## Flavobacterium johnsoniae SusC-like TonB-dependent receptor (Fjoh_2711)

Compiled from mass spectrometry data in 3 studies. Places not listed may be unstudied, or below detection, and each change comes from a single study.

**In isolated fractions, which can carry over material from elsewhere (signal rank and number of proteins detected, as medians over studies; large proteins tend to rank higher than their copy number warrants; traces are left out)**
• cultured cells, outer membrane: rank 100 of 1800 (1 study)
• cultured cells, membranes: rank 230 of 1800 (1 study)

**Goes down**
• BamA depletion (aTC removed 6 h) vs BamA induced (with aTC) [membranes of Flavobacterium johnsoniae UW101 bamA depletion strain grown in CYE medium]: 34× (n=3)